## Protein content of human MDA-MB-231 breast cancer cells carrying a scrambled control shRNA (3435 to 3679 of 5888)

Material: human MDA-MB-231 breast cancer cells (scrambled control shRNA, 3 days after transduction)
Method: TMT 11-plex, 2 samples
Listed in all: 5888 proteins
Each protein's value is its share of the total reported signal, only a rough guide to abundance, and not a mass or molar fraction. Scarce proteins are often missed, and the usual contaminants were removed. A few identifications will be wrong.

RASAL2, Ras GTPase-activating protein nGAP [41 ppm]
ASMTL, Probable bifunctional dTTP/UTP pyrophosphatase/methyltransferase protein [41 ppm]
BLOC1S5, Biogenesis of lysosome-related organelles complex 1 subunit 5 [41 ppm]
EXOSC4, Exosome complex component RRP41 [41 ppm]
RBMXL1, RNA binding motif protein, X-linked-like-1 [41 ppm]
GNAQ, Guanine nucleotide-binding protein G(q) subunit alpha [41 ppm]
ARF4, ADP-ribosylation factor 4 [41 ppm]
PIP5K1A, Phosphatidylinositol 4-phosphate 5-kinase type-1 alpha [41 ppm]
ELP3, Elongator complex protein 3 [41 ppm]
PARN, Poly(A)-specific ribonuclease PARN [41 ppm]
CMC4, Cx9C motif-containing protein 4 [41 ppm]
CHML, Rab proteins geranylgeranyltransferase component A 2 [41 ppm]
BRAP, BRCA1-associated protein [40 ppm]
NPC1, NPC intracellular cholesterol transporter 1 [40 ppm]
CSPG4, Chondroitin sulfate proteoglycan 4 [40 ppm]
PDGFB, Platelet-derived growth factor subunit B [40 ppm]
HGF, Hepatocyte growth factor [40 ppm]
COG5, Conserved oligomeric Golgi complex subunit 5 [40 ppm]
GPX8, Probable glutathione peroxidase 8 [40 ppm]
PCCA, Propionyl-CoA carboxylase alpha chain, mitochondrial [40 ppm]
CCDC91, Coiled-coil domain-containing protein 91 [40 ppm]
CDH1, Cadherin-1 [40 ppm]
ESRP1, Epithelial splicing regulatory protein 1 [40 ppm]
CRELD2, Protein disulfide isomerase CRELD2 [40 ppm]
PYCARD, Apoptosis-associated speck-like protein containing a CARD [40 ppm]
YTHDC2, 3'-5' RNA helicase YTHDC2 [40 ppm]
GABPA, GA-binding protein alpha chain [40 ppm]
BAG5, BAG family molecular chaperone regulator 5 [40 ppm]
SURF2, Surfeit locus protein 2 [40 ppm]
CWF19L1, CWF19-like protein 1 [40 ppm]
NFYC, Nuclear transcription factor Y subunit gamma [40 ppm]
NOL8, Nucleolar protein 8 [40 ppm]
S100A2, Protein S100-A2 [40 ppm]
THEM6, Protein THEM6 [40 ppm]
ECT2, Protein ECT2 [40 ppm]
CAV2, Caveolin-2 [40 ppm]
NTMT1, N-terminal Xaa-Pro-Lys N-methyltransferase 1 [40 ppm]
CEP131, Centrosomal protein of 131 kDa [40 ppm]
ATL2, Atlastin-2 [40 ppm]
PTRHD1, Putative peptidyl-tRNA hydrolase PTRHD1 [40 ppm]
HARS2, Histidine--tRNA ligase, mitochondrial [40 ppm]
PLGRKT, Plasminogen receptor (KT) [40 ppm]
PBXIP1, Pre-B-cell leukemia transcription factor-interacting protein 1 [40 ppm]
NDC1, Nucleoporin NDC1 [40 ppm]
MINK1, Misshapen-like kinase 1 [40 ppm]
EXOSC8, Exosome complex component RRP43 [40 ppm]
CDC42EP3, Cdc42 effector protein 3 [40 ppm]
HAUS4, HAUS augmin-like complex subunit 4 [39 ppm]
YJU2, Splicing factor YJU2 [39 ppm]
GSTZ1, Maleylacetoacetate isomerase [39 ppm]
MAX, Protein max [39 ppm]
BRCA1, Breast cancer type 1 susceptibility protein [39 ppm]
RUNX2, Runt-related transcription factor 2 [39 ppm]
SMURF2, E3 ubiquitin-protein ligase SMURF2 [39 ppm]
VPS37C, Vacuolar protein sorting-associated protein 37C [39 ppm]
MORC2, ATPase MORC2 [39 ppm]
DRAP1, Dr1-associated corepressor [39 ppm]
MAPKAPK2, MAP kinase-activated protein kinase 2 [39 ppm]
POGLUT1, Protein O-glucosyltransferase 1 [39 ppm]
LRCH4, Leucine-rich repeat and calponin homology domain-containing protein 4 [39 ppm]
MRTFB, Myocardin-related transcription factor B [39 ppm]
MRPL4, Large ribosomal subunit protein uL4m [39 ppm]
UBA52, Ubiquitin-ribosomal protein eL40 fusion protein [39 ppm]
PSMG2, Proteasome assembly chaperone 2 [39 ppm]
C9orf78, Splicing factor C9orf78 [39 ppm]
RDH13, Retinol dehydrogenase 13 [39 ppm]
ATG7, Ubiquitin-like modifier-activating enzyme ATG7 [39 ppm]
TIGAR, Fructose-2,6-bisphosphatase TIGAR [39 ppm]
GPR107, Protein GPR107 [39 ppm]
KIAA1143, Uncharacterized protein KIAA1143 [39 ppm]
DCAF1, DDB1- and CUL4-associated factor 1 [39 ppm]
TMEM87A, Transmembrane protein 87A [39 ppm]
CEP41, Centrosomal protein of 41 kDa [39 ppm]
CCDC43, Coiled-coil domain-containing protein 43 [39 ppm]
MEPCE, 7SK snRNA methylphosphate capping enzyme [39 ppm]
MAIP1, m-AAA protease-interacting protein 1, mitochondrial [39 ppm]
NUP205, Nuclear pore complex protein Nup205 [39 ppm]
POLE4, DNA polymerase epsilon subunit 4 [39 ppm]
NOC2L, Nucleolar complex protein 2 homolog [39 ppm]
NDE1, Nuclear distribution protein nudE homolog 1 [39 ppm]
PCBD1, Pterin-4-alpha-carbinolamine dehydratase [39 ppm]
P3H2, Prolyl 3-hydroxylase 2 [39 ppm]
CCDC12, Coiled-coil domain-containing protein 12 [39 ppm]
BCAT1, Branched-chain-amino-acid aminotransferase, cytosolic [39 ppm]
ZNF800, Zinc finger protein 800 [39 ppm]
SAMD4A, Protein Smaug homolog 1 [39 ppm]
DNASE2, Deoxyribonuclease-2-alpha [38 ppm]
ZHX2, Zinc fingers and homeoboxes protein 2 [38 ppm]
MT1X, Metallothionein-1X [38 ppm]
SBNO1, Protein strawberry notch homolog 1 [38 ppm]
MSRA, Mitochondrial peptide methionine sulfoxide reductase [38 ppm]
ZW10, Centromere/kinetochore protein zw10 homolog [38 ppm]
TTC5, Tetratricopeptide repeat protein 5 [38 ppm]
MRPS10, Small ribosomal subunit protein uS10m [38 ppm]
TYMS, Thymidylate synthase [38 ppm]
SRC, Proto-oncogene tyrosine-protein kinase Src [38 ppm]
STRBP, Spermatid perinuclear RNA-binding protein [38 ppm]
CPSF1, Cleavage and polyadenylation specificity factor subunit 1 [38 ppm]
SAAL1, Protein SAAL1 [38 ppm]
PSMG1, Proteasome assembly chaperone 1 [38 ppm]
ABHD12, Lysophosphatidylserine lipase ABHD12 [38 ppm]
PITHD1, PITH domain-containing protein 1 [38 ppm]
OAS3, 2'-5'-oligoadenylate synthase 3 [38 ppm]
VPS37A, Vacuolar protein sorting-associated protein 37A [38 ppm]
TOMM20, Mitochondrial import receptor subunit TOM20 homolog [38 ppm]
FAT1, Protocadherin Fat 1 [38 ppm]
MUC1, Mucin-1 [38 ppm]
KATNAL1, Katanin p60 ATPase-containing subunit A-like 1 [38 ppm]
PGAM5, Serine/threonine-protein phosphatase PGAM5, mitochondrial [38 ppm]
NBDY, Negative regulator of P-body association [38 ppm]
CDCA2, Cell division cycle-associated protein 2 [38 ppm]
PDPK1, 3-phosphoinositide-dependent protein kinase 1 [38 ppm]
EXOC6B, Exocyst complex component 6B [38 ppm]
PIP4K2B, Phosphatidylinositol 5-phosphate 4-kinase type-2 beta [38 ppm]
CTSV, Cathepsin L2 [38 ppm]
SLU7, Pre-mRNA-splicing factor SLU7 [38 ppm]
CFAP20, Cilia- and flagella-associated protein 20 [38 ppm]
CLIP4, CAP-Gly domain-containing linker protein 4 [38 ppm]
TMEM109, Voltage-gated monoatomic cation channel TMEM109 [38 ppm]
AKAP1, A-kinase anchor protein 1, mitochondrial [38 ppm]
C1orf198, Uncharacterized protein C1orf198 [38 ppm]
MOB4, MOB-like protein phocein [38 ppm]
MAD2L1, Mitotic spindle assembly checkpoint protein MAD2A [38 ppm]
BRCA2, Breast cancer type 2 susceptibility protein [37 ppm]
SAMD9, Sterile alpha motif domain-containing protein 9 [37 ppm]
BMI1, Polycomb complex protein BMI-1 [37 ppm]
CHCHD1, Small ribosomal subunit protein mS37 [37 ppm]
CCDC59, Thyroid transcription factor 1-associated protein 26 [37 ppm]
SFSWAP, Splicing factor, suppressor of white-apricot homolog [37 ppm]
THNSL1, Threonine synthase-like 1 [37 ppm]
TTC9, Tetratricopeptide repeat protein 9A [37 ppm]
TRAPPC5, Trafficking protein particle complex subunit 5 [37 ppm]
RARRES1, Retinoic acid receptor responder protein 1 [37 ppm]
COMMD1, COMM domain-containing protein 1 [37 ppm]
SPC24, Kinetochore protein Spc24 [37 ppm]
PAPOLA, Poly(A) polymerase alpha [37 ppm]
NR2C2, Nuclear receptor subfamily 2 group C member 2 [37 ppm]
FADD, FAS-associated death domain protein [37 ppm]
CEP170B, Centrosomal protein of 170 kDa protein B [37 ppm]
DHX37, Probable ATP-dependent RNA helicase DHX37 [37 ppm]
NUSAP1, Nucleolar and spindle-associated protein 1 [37 ppm]
PHC2, Polyhomeotic-like protein 2 [37 ppm]
LEMD2, LEM domain-containing protein 2 [37 ppm]
ESS2, Splicing factor ESS-2 homolog [37 ppm]
DHRS7, Dehydrogenase/reductase SDR family member 7 [37 ppm]
CSTF2, Cleavage stimulation factor subunit 2 [37 ppm]
PDCL3, Phosducin-like protein 3 [37 ppm]
PLEKHA6, Pleckstrin homology domain-containing family A member 6 [37 ppm]
CST1, Cystatin-SN [37 ppm]
CRLF3, Cytokine receptor-like factor 3 [37 ppm]
STRN3, Striatin-3 [37 ppm]
GNB4, Guanine nucleotide-binding protein subunit beta-4 [37 ppm]
SNX7, Sorting nexin-7 [37 ppm]
NOP53, Ribosome biogenesis protein NOP53 [37 ppm]
JMY, Junction-mediating and -regulatory protein [37 ppm]
TSC22D4, TSC22 domain family protein 4 [37 ppm]
TBCEL, Tubulin-specific chaperone cofactor E-like protein [36 ppm]
INTS12, Integrator complex subunit 12 [36 ppm]
NR2F2, COUP transcription factor 2 [36 ppm]
NSL1, Kinetochore-associated protein NSL1 homolog [36 ppm]
CDK13, Cyclin-dependent kinase 13 [36 ppm]
HAUS1, HAUS augmin-like complex subunit 1 [36 ppm]
SAA1, Serum amyloid A-1 protein [36 ppm]
TRMT61A, tRNA (adenine(58)-N(1))-methyltransferase catalytic subunit TRMT61A [36 ppm]
RBPMS, RNA-binding protein with multiple splicing [36 ppm]
FARP1, FERM, ARHGEF and pleckstrin domain-containing protein 1 [36 ppm]
TMTC3, Protein O-mannosyl-transferase TMTC3 [36 ppm]
RIDA, 2-iminobutanoate/2-iminopropanoate deaminase [36 ppm]
UAP1L1, UDP-N-acetylhexosamine pyrophosphorylase-like protein 1 [36 ppm]
SNRNP27, U4/U6.U5 small nuclear ribonucleoprotein 27 kDa protein [36 ppm]
PLBD2, Putative phospholipase B-like 2 [36 ppm]
GTF3C4, General transcription factor 3C polypeptide 4 [36 ppm]
SEPTIN8, Septin-8 [36 ppm]
BOLA3, BolA-like protein 3 [36 ppm]
GALNT1, Polypeptide N-acetylgalactosaminyltransferase 1 [36 ppm]
SPRYD4, SPRY domain-containing protein 4 [36 ppm]
TNFAIP8, Tumor necrosis factor alpha-induced protein 8 [36 ppm]
NF2, Merlin [36 ppm]
RAP1A, Ras-related protein Rap-1A [36 ppm]
ANKRD28, Serine/threonine-protein phosphatase 6 regulatory ankyrin repeat subunit A [36 ppm]
BCL9L, B-cell CLL/lymphoma 9-like protein [36 ppm]
GEMIN2, Gem-associated protein 2 [36 ppm]
H3-3A, Histone H3.3 [36 ppm]
DPH5, Diphthine methyl ester synthase [36 ppm]
YKT6, Synaptobrevin homolog YKT6 [36 ppm]
SKIC2, Superkiller complex protein 2 [36 ppm]
ANTXR2, Anthrax toxin receptor 2 [36 ppm]
NDUFAF4, NADH dehydrogenase [ubiquinone] 1 alpha subcomplex assembly factor 4 [36 ppm]
ZFAND3, AN1-type zinc finger protein 3 [36 ppm]
ATG4B, Cysteine protease ATG4B [36 ppm]
MRPL18, Large ribosomal subunit protein uL18m [36 ppm]
DPP7, Dipeptidyl peptidase 2 [36 ppm]
NCSTN, Nicastrin [36 ppm]
DHX36, ATP-dependent DNA/RNA helicase DHX36 [36 ppm]
UBE2E1, Ubiquitin-conjugating enzyme E2 E1 [35 ppm]
ZNF512, Zinc finger protein 512 [35 ppm]
UBR5, E3 ubiquitin-protein ligase UBR5 [35 ppm]
EZH2, Histone-lysine N-methyltransferase EZH2 [35 ppm]
FSTL1, Follistatin-related protein 1 [35 ppm]
TSEN34, tRNA-splicing endonuclease subunit Sen34 [35 ppm]
RSRC2, Arginine/serine-rich coiled-coil protein 2 [35 ppm]
PCTP, Phosphatidylcholine transfer protein [35 ppm]
PREB, Guanine nucleotide-exchange factor SEC12 [35 ppm]
TIMP3, Metalloproteinase inhibitor 3 [35 ppm]
HLA-DRB1, HLA class II histocompatibility antigen, DRB1 beta chain [35 ppm]
TXNRD2, Thioredoxin reductase 2, mitochondrial [35 ppm]
GAMT, Guanidinoacetate N-methyltransferase [35 ppm]
UBAP1, Ubiquitin-associated protein 1 [35 ppm]
OTUD7B, OTU domain-containing protein 7B [35 ppm]
POLR1B, DNA-directed RNA polymerase I subunit RPA2 [35 ppm]
ARL6IP4, ADP-ribosylation factor-like protein 6-interacting protein 4 [35 ppm]
ODR4, Protein odr-4 homolog [35 ppm]
MTCL2, Microtubule cross-linking factor 2 [35 ppm]
NDRG3, Protein NDRG3 [35 ppm]
ALG2, Alpha-1,3/1,6-mannosyltransferase ALG2 [35 ppm]
RBM33, RNA-binding protein 33 [35 ppm]
HDDC2, 5'-deoxynucleotidase HDDC2 [35 ppm]
CRBN, Protein cereblon [35 ppm]
RALB, Ras-related protein Ral-B [35 ppm]
OSBPL11, Oxysterol-binding protein-related protein 11 [35 ppm]
MMS19, MMS19 nucleotide excision repair protein homolog [35 ppm]
CDKN1B, Cyclin-dependent kinase inhibitor 1B [35 ppm]
JAK2, Tyrosine-protein kinase JAK2 [35 ppm]
QSOX2, Sulfhydryl oxidase 2 [35 ppm]
LRATD2, Protein LRATD2 [35 ppm]
PRPF38B, Pre-mRNA-splicing factor 38B [35 ppm]
RCN3, Reticulocalbin-3 [35 ppm]
PAK1IP1, p21-activated protein kinase-interacting protein 1 [35 ppm]
CASP1, Caspase-1 [35 ppm]
PDXP, Chronophin [35 ppm]
PFKFB3, 6-phosphofructo-2-kinase/fructose-2,6-bisphosphatase 3 [35 ppm]
USP36, Ubiquitin carboxyl-terminal hydrolase 36 [35 ppm]
CD63, CD63 antigen [35 ppm]
DSC2, Desmocollin-2 [35 ppm]
CDKN2AIPNL, CDKN2AIP N-terminal-like protein [34 ppm]
TNRC6A, Trinucleotide repeat-containing gene 6A protein [34 ppm]
NT5DC3, 5'-nucleotidase domain-containing protein 3 [34 ppm]
SPOUT1, 28S rRNA (uridine-N(3))-methyltransferase [34 ppm]
RARS2, Probable arginine--tRNA ligase, mitochondrial [34 ppm]
APOL2, Apolipoprotein L2 [34 ppm]
PSMG3, Proteasome assembly chaperone 3 [34 ppm]
CCDC85C, Coiled-coil domain-containing protein 85C [34 ppm]
HDAC7, Histone deacetylase 7 [34 ppm]
PHIP, PH-interacting protein [34 ppm]
TMEM214, Transmembrane protein 214 [34 ppm]